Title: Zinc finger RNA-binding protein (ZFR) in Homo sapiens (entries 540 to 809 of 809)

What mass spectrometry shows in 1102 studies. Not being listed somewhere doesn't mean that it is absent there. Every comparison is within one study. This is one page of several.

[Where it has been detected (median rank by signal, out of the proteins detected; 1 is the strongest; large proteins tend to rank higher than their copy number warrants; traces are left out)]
OVSAHO cells | no. 2200 of 5000 (1 study)
UPMM3 cells | no. 1800 of 3200 (1 study)
pelvis | no. 2300 of 5400 (1 study)
cerebral cortex | no. 2300 of 5600 (3 studies, 2200 to 2400)
HGEK-16 gingival keratinocytes (Homo sapiens with Aggregatibacter aphrophilus) | no. 1800 of 3300 (1 study)
H226 cells | no. 1800 of 3100 (1 study)
brain microvascular endothelial cells | no. 2200 of 4900 (5 studies, 2100 to 2300)
SK-N-BE(2)-C cells | no. 2100 of 4700 (1 study)
BT12 cells | no. 1500 of 2400 (1 study)
chronic lymphocytic leukemia cells | no. 1900 of 3800 (3 studies, 1200 to 2100)
ovarian carcinoma | no. 2100 of 4400 (1 study)
dental pulp stem cells | no. 2100 of 4400 (1 study)
Huh7 xenograft tumor (Homo sapiens with Mus musculus) | no. 2100 of 4400 (1 study)
QH cells | no. 1900 of 3500 (1 study)
HGEK-16 gingival keratinocytes | no. 1800 of 3100 (1 study)
epidermal keratinocytes | no. 1800 of 3400 (2 studies, 1100 to 2600)
cerebellum | no. 1900 of 3700 (4 studies, 1600 to 2600)
T cells | no. 2100 of 4400 (5 studies, 1300 to 2400)
liver metastasis | no. 2700 of 7000 (1 study)
colon organoids | no. 1900 of 3300 (3 studies, 880 to 2300)
OMM2.5 cells | no. 1900 of 3400 (1 study)
transplanted colon organoids | no. 2200 of 4700 (1 study)
SCC-25 cells | no. 1800 of 3300 (1 study)
keratinocytes | no. 2100 of 4200 (4 studies, 1600 to 2900)
pluripotent stem cells | no. 2400 of 5600 (1 study)
MUTZ-3 cells | no. 2100 of 4200 (1 study)
patient-derived glioblastoma cells | no. 2100 of 4100 (1 study)
786-O cells | no. 1500 of 2200 (1 study)
small airway | no. 1700 of 2600 (1 study)
cholangiocytes | no. 2800 of 7500 (1 study)
nasal epithelium ALI culture | no. 2100 of 4300 (1 study)
CD3+ T cells | no. 1800 of 3100 (1 study)
pancreatic islets | no. 2200 of 4700 (3 studies, 1300 to 2300)
intrahepatic cholangiocarcinoma cell lines | no. 1700 of 2700 (1 study)
neutrophils | no. 1600 of 2500 (1 study)
aortic smooth muscle cells | no. 2400 of 5300 (1 study)
ReN-derived astrocytes | no. 1600 of 2300 (1 study)
HGEK-16 gingival keratinocytes (Homo sapiens with Aggregatibacter aphrophilus with Aggregatibacter actinomycetemcomitans) | no. 1900 of 3300 (1 study)
Huh-7 Lunet cells | no. 1700 of 2700 (1 study)
pelvis bone marrow | no. 2500 of 5500 (1 study)
kidney cortex | no. 2600 of 6200 (1 study)
meibomian gland carcinoma cells | no. 2100 of 3800 (1 study)
blastocyst | no. 2600 of 5800 (1 study)
nasal epithelium ALI culture (Homo sapiens with Severe acute respiratory syndrome coronavirus 2) | no. 2200 of 4300 (1 study)
intermediate monocytes | no. 2200 of 4100 (1 study)
colon mucosa | no. 2300 of 4600 (2 studies, 2200 to 2400)
esophagus | no. 2600 of 5900 (2 studies, 2100 to 3200)
kidney tubules | no. 2400 of 5000 (1 study)
neuroepithelial stem cells | no. 1900 of 3200 (1 study)
hepatic progenitor cells | no. 2000 of 3400 (1 study)
2102Ep cells | no. 1900 of 3200 (1 study)
NT2-D1 cells | no. 2400 of 4800 (1 study)
bone marrow plasma cells | no. 2200 of 3900 (1 study)
PC-3 and PC-3M cells | no. 1800 of 2600 (1 study)
myoblasts | no. 2000 of 3400 (1 study)
KGN cells | no. 2300 of 4600 (2 studies, 1700 to 2900)
myoblasts (Homo sapiens with Zika virus) | no. 2000 of 3300 (1 study)
liver spheroids | no. 2700 of 5900 (1 study)
RT-112 cells | no. 1800 of 2600 (1 study)
conventional CD4+ T cells | no. 1900 of 3000 (1 study)
SK-N-SH cells | no. 2000 of 3300 (1 study)
SU-DIPGXIII cells | no. 1800 of 2600 (1 study)
cardiac microtissues | no. 1900 of 2800 (1 study)
monocytes | no. 2200 of 3900 (1 study)
SK-N-SH cells (Homo sapiens with Japanese encephalitis virus) | no. 2000 of 3200 (1 study)
SCaBER cells | no. 2600 of 5400 (1 study)
skull | no. 2500 of 5100 (1 study)
OKF6/TERT1 cells | no. 2300 of 4100 (1 study)
brain | no. 2700 of 5700 (2 studies)
SK-HEP-1 cells | no. 2200 of 3600 (1 study)
trophoblast stem cells | no. 2600 of 5200 (2 studies, 1800 to 3400)
glioblastoma tumor | no. 2000 of 3100 (1 study)
myotubes | no. 2500 of 4800 (1 study)
regulatory T cells | no. 2000 of 3100 (1 study)
exocrine pancreas | no. 2800 of 5800 (2 studies, 2700 to 2800)
vertebra | no. 2800 of 5700 (1 study)
organotypic epidermis | no. 3000 of 6700 (1 study)
bronchial epithelial cells | no. 2700 of 5500 (1 study)
SK-N-SH cells (Homo sapiens with West Nile virus) | no. 2100 of 3200 (1 study)
HK-2 cells | no. 2500 of 4600 (2 studies, 2000 to 3000)
VL-17A cells | no. 2900 of 6100 (1 study)
colon | no. 2500 of 4400 (4 studies, 1200 to 3100)
placental villi (Homo sapiens with Zika virus) | no. 2100 of 3200 (1 study)
cardiac organoids | no. 2700 of 5200 (2 studies, 2600 to 2900)
LX-2 cells | no. 3200 of 7300 (2 studies, 2900 to 3600)
H1975 cells | no. 2100 of 3000 (1 study)
perirhinal cortex | no. 2700 of 4900 (1 study)
high-grade glioma | no. 2600 of 4600 (1 study)
oral squamous cell carcinoma | no. 2600 of 4600 (1 study)
iPSC-derived midbrain dopaminergic neurons | no. 3200 of 6800 (2 studies, 2900 to 3400)
choroid plexus organoids | no. 3100 of 6300 (1 study)
intestinal organoid monolayers (Homo sapiens with microbial community) | no. 3100 of 6300 (1 study)
Tig120 fibroblasts | no. 2300 of 3500 (1 study)
bronchial epithelial cells (Homo sapiens with Severe acute respiratory syndrome coronavirus 2) | no. 2900 of 5400 (1 study)
differentiated neurons | no. 2200 of 3200 (1 study)
liver | no. 2700 of 4800 (9 studies, middle half 2600 to 3200)
bronchial epithelial cells (Homo sapiens with Severe acute respiratory syndrome-related coronavirus) | no. 2900 of 5400 (1 study)
diffuse intrinsic pontine glioma cells | no. 2300 of 3300 (1 study)
C3A cells | no. 2300 of 3400 (1 study)
iPSC-derived macrophages | no. 3400 of 7200 (2 studies, 2500 to 4200)
gingival fibroblasts (Homo sapiens with Human alphaherpesvirus 1) | no. 2900 of 5200 (1 study)
jejunal enterocytes | no. 3100 of 6200 (1 study)
hematopoietic stem cells | no. 2400 of 3500 (1 study)
temporal cortex | no. 2900 of 5300 (1 study)
colorectal adenoma | no. 3200 of 6300 (2 studies, 3000 to 3400)
monocyte-derived mature dendritic cells | no. 2500 of 3800 (1 study)
articular chondrocytes | no. 3500 of 7200 (1 study)
exocrine pancreas parenchyma | no. 3100 of 5900 (1 study)
kidney | no. 2800 of 4500 (1 study)
iPSC-derived microglia | no. 3400 of 6700 (2 studies, 2900 to 3900)
intracellular in epithelial cells (Pseudomonas aeruginosa with Homo sapiens) | no. 2700 of 4200 (1 study)
induced hepatocytes | no. 3200 of 5900 (1 study)
cardiac fibroblasts | no. 2600 of 3900 (1 study)
left ventricle | no. 3300 of 6200 (3 studies, 3200 to 4400)
lung microvascular endothelial cells | no. 2800 of 4600 (1 study)
skin-derived mast cells | no. 2700 of 4100 (1 study)
skull bone marrow | no. 2800 of 4300 (1 study)
monocyte-derived mature dendritic cells (Homo sapiens with Human alphaherpesvirus 2) | no. 2600 of 3800 (1 study)
microglia | no. 3600 of 7200 (1 study)
entorhinal cortex | no. 3000 of 4800 (1 study)
occipital cortex | no. 2700 of 3800 (1 study)
head and neck squamous cell carcinoma tumor | no. 4100 of 9200 (1 study)
hippocampus | no. 3000 of 4700 (2 studies, 2600 to 3400)
right atrium | no. 3200 of 5200 (2 studies, 2700 to 3600)
stem cell-derived islets | no. 3000 of 4700 (1 study)
right atrial appendage | no. 2700 of 3900 (1 study)
jejunal enteroids | no. 3600 of 6700 (1 study)
jejunal mucosa | no. 3600 of 6400 (1 study)
colon goblet cells | no. 3800 of 6800 (1 study)
CD4+ CAR-T cells | no. 3300 of 5100 (1 study)
soleus muscle | no. 3500 of 5800 (1 study)
intestinal epithelial cell monolayers | no. 3500 of 5500 (1 study)
adrenal gland | no. 4000 of 6900 (2 studies, 3900 to 4100)
interventricular septum | no. 3700 of 5400 (1 study)
pancreatic stroma | no. 3700 of 5300 (1 study)
thoracic aorta | no. 4400 of 6800 (1 study)

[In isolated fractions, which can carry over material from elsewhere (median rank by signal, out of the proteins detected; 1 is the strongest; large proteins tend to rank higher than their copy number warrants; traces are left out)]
RPE1 cells, chromatin | no. 130 of 4600 (1 study)
naive pluripotent stem cells, chromatin | no. 190 of 5600 (1 study)
HAP1 cells, nucleus | no. 160 of 2400 (1 study)
U2OS cells, chromatin | no. 210 of 3600 (2 studies, 82 to 330)
fibroblasts, nucleus | no. 320 of 6600 (1 study)
fibroblasts, nucleus (Homo sapiens with Murine respirovirus) | no. 340 of 6600 (1 study)
Huh7 cells, nucleus | no. 280 of 4200 (1 study)
HEK293 cells, chromatin | no. 320 of 4500 (1 study)
Jurkat cells, nucleus | no. 230 of 1900 (1 study)
foreskin fibroblasts, nucleus | no. 350 of 4500 (1 study)
HL-60 cells, nucleus | no. 200 of 1300 (1 study)
KBM-7 cells, chromatin | no. 310 of 3200 (1 study)
HCT116 cells, nucleus | no. 320 of 2700 (3 studies, 170 to 870)
RPE1 cells, DNA-protein cross-links | no. 310 of 2200 (1 study)
HEK293F cells, nucleus | no. 480 of 5100 (1 study)
HEK293 cells, Sarkosyl-soluble fraction | no. 420 of 3300 (1 study)
HBEC34-KT cells, culture medium | no. 560 of 5000 (1 study)
MDA-MB-231 cells, nucleus | no. 560 of 4600 (1 study)
U2OS cells, nucleus | no. 470 of 3100 (1 study)
HCT116 cells, nucleoli | no. 280 of 970 (1 study)
U2OS cells, microtubule-enriched residue | no. 470 of 2800 (1 study)
REH cells, nucleus | no. 340 of 1400 (1 study)
engineered vascular tissue, ECM-enriched extract (guanidine) | no. 870 of 7800 (1 study)
HEK293T cells, microsomes | no. 840 of 6400 (1 study)
K562 cells, NP-40-soluble fraction | no. 820 of 5400 (1 study)
angular gyrus, sarkosyl-insoluble fraction | no. 1100 of 7500 (1 study)
HEK293 cells, nucleoplasm | no. 800 of 3700 (2 studies, 480 to 1100)
BEAS-2B cells, nucleus | no. 820 of 3600 (1 study)
rhabdomyosarcoma cells, membranes | no. 1100 of 4500 (1 study)
SU-DHL-5 cells, chromatin | no. 960 of 3400 (1 study)
PC-3 cells, membranes | no. 1200 of 4600 (1 study)
pancreatic cancer cell lines, culture medium | no. 1200 of 4100 (1 study)
glioblastoma cells, mitochondria-associated membranes | no. 1600 of 7500 (1 study)
IMR-90 cells, insoluble fraction | no. 1700 of 7300 (1 study)
fibroblasts, organelles | no. 1700 of 6700 (1 study)

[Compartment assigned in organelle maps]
nucleus | U2OS cells, NCI-H1568 cells, NCI-H1975 cells, NCI-H2009 cells, NCI-H727 cells, Flp-In 293 cells, liver, HEK293 cells, SGBS adipocytes, SGBS preadipocytes, iNeurons, CFBE41o- cells
nucleus, including nucleolus | HCC827 cells, MCF7 cells, NCI-H322 cells, U251 cells

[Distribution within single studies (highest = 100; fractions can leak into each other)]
RS4;11 cells cell surface 100, SEM cells cell surface 65, KOPN-8 cells cell surface 63, EBV B lymphoblastoid cells cell surface 58, down to BV-173 cells cell surface 22
NB4 cells 100, OCI-AML3 cells 99, KG-1a cells 91, SET-2 cells 83, down to SKM-1 cells 36
MIA PaCa-2 cells 100, HPAC cells 91, AsPC-1 cells 91, PANC-1 cells 84, down to SW1990 cells 51
PH5CH-LTm cells 100, PH5CM-LTb1 cells 96, PH5CH cells 93, Hep3B cells 82, down to PLC/PRF/5 cells 50
NCI-H23 cells culture medium 100, NCI-H1437 cells culture medium 59, NCI-H1975 cells culture medium 41
fractions of neural stem cells: nucleus 100, cytosol 46, whole 37
fractions of HEK293T cells: microsomes 100, whole 60, REEP5-positive ER membrane vesicles 49
fractions of HEK293T cells: microsomes 100, whole 50, SEC61b-positive ER membrane vesicles 43

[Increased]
HIV-1 and SARS-CoV-2 co-infection vs mock [primary human brain astrocytes cultured from healthy cortical tissue]: 1.3× (n=3)
triple-negative breast tumor vs matched adjacent non-tumor tissue [surgically resected breast tissue from patients with triple-negative breast cancer]: 1.8× (n=9)
cysteine vs untreated [human cultured cells]: 1.6× (n=3)
HNF4A DNA-binding domain deletion vs wild type, at day 9 [hepatic progenitor cells (day 9 of differentiation) derived from human embryonic stem cells]: 1.6× (n=4)
iPSC 201B7 vs parental dermal fibroblasts [human induced pluripotent stem cells 201B7 vs human dermal fibroblasts HDF1388 in culture]: 1.6× (n=3)
day 7 of differentiation vs day 0 iPSCs [human Ff-I01 iPSCs differentiated into hepatocyte-like cells in 2D culture]: 1.8× (n=3)
day 9 of differentiation vs day 0 iPSCs [human Ff-I01 iPSCs differentiated into hepatocyte-like cells in 2D culture]: 1.6× (n=3)
day 11 of differentiation vs day 0 iPSCs [human Ff-I01 iPSCs differentiated into hepatocyte-like cells in 2D culture]: 1.5× (n=3)
day 13 of differentiation vs day 0 iPSCs [human Ff-I01 iPSCs differentiated into hepatocyte-like cells in 2D culture]: 1.5× (n=3)
day 17 of differentiation vs day 0 iPSCs [human Ff-I01 iPSCs differentiated into hepatocyte-like cells in 2D culture]: 1.4× (n=2)
hepatocellular carcinoma tumor vs adjacent non-tumor tissue [liver tissue from patients with hepatocellular carcinoma]: 1.7× (n=124)
large cell neuroendocrine carcinoma vs adenocarcinoma [early-stage non-small cell lung cancer tumours]: 1.3× (n=10)
MDA-MB-231 triple-negative breast cancer cells vs non-tumorigenic MCF-10A cells [human MDA-MB-231 breast cancer cells vs human MCF-10A breast epithelial cells]: 1.7× (n=9)
pancreatoblastoma vs normal [formalin-fixed paraffin-embedded pancreas tissue from people]: 2.1× (n=9)
rosiglitazone vs DMSO (8 days) [in vitro differentiated human SGBS adipocytes]: 1.6× (n=3)
retinoic acid in 10% FBS for 6 days vs undifferentiated [human SH-SY5Y neuroblastoma cells]: 1.5× (n=3)
retinoic acid then retinoic acid plus TPA in 10% FBS for 6 days vs undifferentiated [human SH-SY5Y neuroblastoma cells]: 1.6× (n=3)
FB23-2 (8 µM, 24 h) vs DMSO [patient-derived SU-DIPGXIII diffuse midline glioma cells]: 1.6× (n=3)
MZ1-resistant vs parental [human SUM159 breast cancer cells]: 1.5× (n=4)

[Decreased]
A922500 (DGAT1 inhibitor, 72 h) vs untreated [human A375 melanoma cells]: 1.5× (n=3)
term vs second trimester gestation [extracellular vesicles isolated from human amniotic fluid]: 2.8× (n=6)
prototypic OROV BeAn infection vs mock [brain organoids derived from human induced pluripotent stem cells]: 1.9× (n=3)
novel reassortant OROV infection vs mock [brain organoids derived from human induced pluripotent stem cells]: 1.8× (n=3)
SARS-CoV-2 infection (24 h) vs mock [human Calu-3 cells]: 1.3× (n=3)
cortical organoids (BrainPhys medium) vs undifferentiated iPSCs [10-week cortical organoids differentiated from human induced pluripotent stem cells vs human induced pluripotent stem cells (UCLiOO017-A-1 line)]: 2× (n=3)
IFNα2a vs untreated, in USP18 knockout [human HAP1 cells]: 1.6× (n=3)
NAA30 knockout vs wild type [human HAP1 cells]: 3.7× (n=4)
NAA35 knockout vs wild type [human HAP1 cells]: 3.1× (n=4)
NAA38 knockout vs wild type [human HAP1 cells]: 3.5× (n=4)
day 12 of HC3X differentiation vs day 0 undifferentiated [human induced pluripotent stem cells undergoing hepatogenic differentiation]: 1.7× (n=4)
day 20 of HC3X differentiation vs day 0 undifferentiated [human induced pluripotent stem cells undergoing hepatogenic differentiation]: 2.1× (n=4)
ionizing radiation-induced senescence vs proliferating cells [human hTERT RPE-1 retinal pigment epithelial cells]: 2× (n=4)
day 7 vs day 0 of differentiation [human imBMEP-A immortalized bone marrow erythroid progenitor cells]: 2.4× (n=8)
day 40 neurons vs undifferentiated iPSCs [human iPSC-derived NGN2-induced glial-free excitatory neurons (igNeurons) differentiated from iPSCs]: 3× (n=3)
day 14 of neuronal induction vs undifferentiated iPSCs [human iPSC-derived cells carrying doxycycline-inducible NGN2, cultured feeder-free]: 1.6× (n=3)
iPSC-derived endothelial cells (day 21) vs undifferentiated iPSCs [human iPSC-derived endothelial cells vs human induced pluripotent stem cells]: 2.1× (n=3)
palbociclib (7 days) vs DMSO, in serum-containing medium [human MDA-MB-231 breast cancer cells]: 1.9× (n=2)
palbociclib (7 days) vs DMSO, serum-free medium for the last 24 h [human MDA-MB-231 breast cancer cells]: 1.7× (n=3)
Melbourne Medium vs conventional DMEM, both in 2D culture [human MDA-MB-231 breast cancer cells]: 1.6× (n=4)
radioresistant vs parental (radiosensitive) [human MDA-MB-231 triple-negative breast cancer cells]: 2.1× (n=3)
formalin-fixed paraffin-embedded vs fresh frozen preservation [WHO grade I meningioma tumour tissue from patients]: 2.2× (n=8)
wheldone (1 µM, 24 h) vs DMSO [human OV231 ovarian cancer cells]: 1.8× (n=3)
wheldone (1 µM, 24 h) vs DMSO [human OVCAR3 ovarian cancer cells]: 1.5× (n=3)
day 18 vs day 0 of neuronal induction, 2D culture [human ReNcell neural stem cells differentiated into neurons]: 1.3× (n=2)
day 8 vs day 0 of neuronal induction, 3D culture [human ReNcell neural stem cells differentiated into neurons]: 1.4× (n=2)
day 18 vs day 0 of neuronal induction, 3D culture [human ReNcell neural stem cells differentiated into neurons]: 1.7× (n=2)
palbociclib alone (enlarged) vs palbociclib plus Torin1 for 6 days [human RPE1 cells arrested in G1 with palbociclib]: 1.4× (n=3)
enlarged cells vs contact-inhibited cells, both in palbociclib for 6 days [human RPE1 cells arrested in G1 with palbociclib]: 1.4× (n=3)
6 h recovery vs no recovery after 1.75 mM formaldehyde, wild type [DNA-cross-linked proteins purified (PxP) from human RPE1 cells]: 3.5× (n=3)
reconditioning with whole blood vs decellularized [tissue-engineered human veins]: 1.6× (n=15)
aging vs control [human WI-38 fibroblast cells]: 1.7×

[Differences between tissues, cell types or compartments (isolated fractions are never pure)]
cancer-associated fibroblasts vs cancer cell lines [Homo sapiens]: 1.5× lower (n=3)
nucleus vs cytosol, resting cells [Homo sapiens CD4+ T cells]: 6.8× higher (n=3)
isolated cerebral vessels vs bulk cortical tissue [cortical brain tissue of healthy adult humans]: 2.4× higher (n=4)
nucleus vs cytoplasm in mock-infected cells [Homo sapiens cultured cells]: 95× higher (n=4)
exomeres vs extracellular vesicle pellet, 2D culture [conditioned medium of human DiFi colorectal cancer cells]: 7.1× higher (n=3)
supermeres vs extracellular vesicle pellet, 2D culture [conditioned medium of human DiFi colorectal cancer cells]: 7.3× higher (n=3)
nuclear vs cytoplasmic fraction, mock-infected [Homo sapiens foreskin fibroblasts]: 74× higher (n=3)
nuclear fraction vs cytoplasmic fraction [Homo sapiens HEK293F cells]: 29× higher (n=4)
microsomes vs cell lysate [human HEK293T cells expressing cleavable epitope-tagged REEP5]: 1.6× higher (n=3)
microsomes vs cell lysate [human HEK293T cells expressing cleavable epitope-tagged SEC61b]: 1.9× higher (n=3)
HUVECs vs iPSCs [Homo sapiens]: 2.8× lower (n=3)
neurites vs somata, wild-type ZNF804A [Homo sapiens iPSC-derived cortical neurons]: 2.5× lower (n=5)
blood vessels vs alveoli [laser-microdissected formalin-fixed paraffin-embedded lung sections from people with idiopathic pulmonary fibrosis]: 2.5× lower (n=3)
MoVes vs small EVs [extracellular vesicles from human MDA-MB-231 breast cancer cells]: 1.6× lower (n=3)
nucleus vs whole cell input [human neural stem cells]: 2.8× higher (n=4)
nucleus vs cytosol [human neural stem cells]: 2.2× higher (n=4)
PC3 vs 22RV1 cells, both vehicle controls in full medium [Homo sapiens]: 1.6× higher (n=2)
SCC-25 cells vs HSC-6 cells [Homo sapiens]: 1.7× lower (n=3)

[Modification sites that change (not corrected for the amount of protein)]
K509 acetylation (Q96KR1): KANSL2 knockout vs wild type [human JJN3 multiple myeloma cells]: 1.3× higher (n=4)
S1054 phosphorylation (Q96KR1): 30 min anti-IgM stimulation vs unstimulated, both with DMSO solvent [human BL-2 Burkitt lymphoma cells]: 1.4× higher (n=2)
S1054 phosphorylation (Q96KR1): MRTX1257 (24 h) vs DMSO [human NCI-H358 lung cancer cells]: 1.9× lower (n=4)
S1054 phosphorylation (Q96KR1): 10% serum (10 min) vs untreated [human HaCaT cells]: 1.6× higher (n=4)
S1054 phosphorylation (Q96KR1): monkeypox virus infection (12 h) vs mock [human foreskin fibroblast HFF-1 cells]: 2× higher (n=5)
S1054 phosphorylation (Q96KR1): cardiac progenitor cell EVs (30 min) vs PBS [human HMEC-1 microvascular endothelial cells]: 1.6× higher (n=3)
S1054 phosphorylation (Q96KR1): activation for 15 min vs unstimulated [human Jurkat T cells]: 2.1× higher (n=3)
S1054 phosphorylation (Q96KR1): activation for 6 h vs unstimulated [human Jurkat T cells]: 1.6× higher (n=3)
S1054 phosphorylation (Q96KR1): FGF4 (1 h) vs untreated [human MCF-7 breast cancer cells]: 2.2× higher (n=3)
S1054 phosphorylation (Q96KR1): MRTX1257 (24 h) vs DMSO [human MIA PaCa-2 pancreatic cancer cells]: 1.3× lower (n=4)
S1054 phosphorylation (Q96KR1): vvDD-IL2 vaccinia virus infection vs mock [human PANC-1 pancreatic carcinoma cells]: 1.5× higher (n=4)
S1054 phosphorylation (Q96KR1): SCF (8 min) vs untreated [human skin-derived mast cells cultured from skin]: 6.1× higher (n=3)
S1054 phosphorylation (Q96KR1): SCF (30 min) vs untreated [human skin-derived mast cells cultured from skin]: 6.4× higher (n=3)
S1054 phosphorylation (Q96KR1): SCF (8 min) vs untreated [human skin-derived mast cells cultured from foreskin tissue]: 6.1× higher (n=3)
S1054 phosphorylation (Q96KR1): SCF (30 min) vs untreated [human skin-derived mast cells cultured from foreskin tissue]: 6.4× higher (n=3)
S1054 phosphorylation (Q96KR1): additional 10% serum (10 min) vs untreated [human SU-DHL-4 cells]: 1.6× higher (n=4)
S1054 phosphorylation (Q96KR1): lipid-tethered Siglec-9 glycopolypeptide vs vehicle, both with LPS for 5 min [CMAS knockout THP-1 macrophages stimulated with LPS]: 1.4× higher (n=3)
T550 phosphorylation (Q96KR1): 30 min anti-IgM stimulation vs unstimulated, both with DMSO solvent [human BL-2 Burkitt lymphoma cells]: 1.6× higher (n=2)
T550 phosphorylation (Q96KR1): 10% serum (10 min) vs untreated [human BT-474 cells]: 4.2× higher (n=4)
T550 phosphorylation (Q96KR1): 10% serum (10 min) vs untreated [human DLD-1 cells]: 6.6× higher (n=4)